Title: Gallus gallus Neuropilin-1 (NRP1)

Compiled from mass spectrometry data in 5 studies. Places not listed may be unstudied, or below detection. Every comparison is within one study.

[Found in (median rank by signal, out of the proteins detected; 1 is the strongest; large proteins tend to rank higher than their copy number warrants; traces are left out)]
brain  #2100 of 6300 (1 study)
bursa of Fabricius (Gallus gallus with Reticuloendotheliosis virus)  #2100 of 5600 (1 study)
liver  #2600 of 5300 (1 study)
midbrain  #3600 of 5800 (1 study)

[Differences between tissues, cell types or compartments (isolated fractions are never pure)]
Gallus gallus embryo cells; migrasomes (collagen) vs cell body: 4.8× higher (n=3)
Gallus gallus embryo cells; migrasomes (trypsin) vs cell body: 3.3× higher (n=2)